== CUAO (Amine oxidase) in Arabidopsis thaliana [Q8L742] ==

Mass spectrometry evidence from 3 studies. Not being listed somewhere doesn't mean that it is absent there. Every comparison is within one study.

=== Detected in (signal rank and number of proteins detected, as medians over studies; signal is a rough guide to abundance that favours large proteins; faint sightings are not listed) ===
seed: #390 of 7800 (1 study)
whole plant: #3200 of 10000 (1 study)

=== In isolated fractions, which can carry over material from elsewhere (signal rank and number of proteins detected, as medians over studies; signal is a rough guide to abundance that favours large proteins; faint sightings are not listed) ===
seed, monosomes: #350 of 6300 (1 study)
seed, polysomes: #320 of 5300 (1 study)

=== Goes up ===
seeds of Arabidopsis thaliana accession Cvi-0 vs seeds of Arabidopsis thaliana accession Col-0; Cvi-0 vs Col-0, imbibed seeds, monosomal fraction: 12-fold (n=3)
seeds of Arabidopsis thaliana accession Cvi-0 vs seeds of Arabidopsis thaliana accession Col-0; Cvi-0 vs Col-0, imbibed seeds, polysomal fraction: 10-fold (n=3)

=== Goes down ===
seeds of Arabidopsis thaliana accession Col-0; imbibed (48 h) vs after-ripened seeds, monosomal fraction: 10-fold (n=3)
seeds of Arabidopsis thaliana accession Col-0; imbibed (48 h) vs freshly harvested seeds, polysomal fraction: 7.4-fold (n=3)